## Bos taurus PTK7 – Protein tyrosine kinase 7 (inactive)

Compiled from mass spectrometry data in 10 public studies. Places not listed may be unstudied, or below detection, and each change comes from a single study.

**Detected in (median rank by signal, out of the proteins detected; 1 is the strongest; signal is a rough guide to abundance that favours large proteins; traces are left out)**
  granulosa cells  no. 420 of 4100 (1 study)
  rumen epithelium  no. 710 of 3000 (1 study)
  testis  no. 880 of 4400 (1 study)
  myoblasts  no. 1300 of 4800 (1 study)
  corpus luteum  no. 820 of 1700 (1 study)
  arcuate nucleus  no. 1300 of 4300 (1 study)
  blastocyst  no. 1400 of 2000 (1 study)
  cumulus cells  no. 1400 of 2100 (1 study)
  kidney  no. 3500 of 5200 (1 study)

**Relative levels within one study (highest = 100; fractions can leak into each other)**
  ovarian cortex decellularized extracellular matrix 100, endometrium decellularized extracellular matrix 61, ovarian medulla decellularized extracellular matrix 33, oviduct decellularized extracellular matrix 23

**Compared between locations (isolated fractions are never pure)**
  endometrium vs oviduct [Bos taurus decellularized extracellular matrix]: 2.6-fold higher (n=10)
  ovarian cortex vs ovarian medulla [Bos taurus decellularized extracellular matrix]: 3-fold higher (n=10)